== Sus scrofa CASKIN2 CASK interacting protein 2 ==

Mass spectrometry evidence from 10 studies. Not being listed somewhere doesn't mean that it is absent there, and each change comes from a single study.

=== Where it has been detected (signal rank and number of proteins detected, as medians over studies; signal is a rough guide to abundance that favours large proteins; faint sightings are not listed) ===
- distal colon: no. 1400 of 3200 (1 study)
- lung: no. 2000 of 4600 (1 study)
- lung: no. 2000 of 4200 (2 studies, 1200 to 2700)
- pancreas: no. 2400 of 6000 (1 study)
- lung upper lobe: no. 1800 of 2900 (1 study)
- lung lower lobe: no. 2000 of 3200 (1 study)
- longissimus dorsi muscle: no. 3400 of 5100 (1 study)
- liver: no. 3700 of 5600 (1 study)
- anterior pituitary cells: no. 4100 of 6400 (1 study)
- pancreatic ductal organoids: no. 5800 of 8300 (1 study)